== gpmI (2,3-bisphosphoglycerate-independent phosphoglycerate mutase) in Clostridioides difficile [Q181T7] ==

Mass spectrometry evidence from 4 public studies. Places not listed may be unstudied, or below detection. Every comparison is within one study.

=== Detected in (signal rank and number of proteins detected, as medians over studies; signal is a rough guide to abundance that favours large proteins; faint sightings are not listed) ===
- cultured cells | #140 of 1600 (3 studies, 140 to 490)
- cultured cells (Clostridioides difficile with Agathobacter rectalis) | #200 of 1700 (1 study)

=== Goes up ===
- co-culture with Agathobacter rectalis vs mono-culture — Clostridioides difficile 630 grown anaerobically in mGAM medium — 2.7x (n=4)

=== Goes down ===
- spores vs vegetative cells — spores of Clostridioides difficile 630 vs vegetative cells of Clostridioides difficile 630 grown in culture — 2.1x (n=3)